malR Transcriptional regulatory protein MalR, Bacillus subtilis

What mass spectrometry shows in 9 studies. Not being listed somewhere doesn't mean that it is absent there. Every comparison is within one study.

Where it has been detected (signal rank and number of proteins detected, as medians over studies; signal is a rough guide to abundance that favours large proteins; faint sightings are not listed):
  spores — rank 730 of 1300 (1 study)
  spores and germinating cells — rank 780 of 1500 (1 study)
  cultured cells — rank 890 of 1700 (6 studies, 790 to 1000)
  pellicle biofilm — rank 1100 of 2500 (1 study)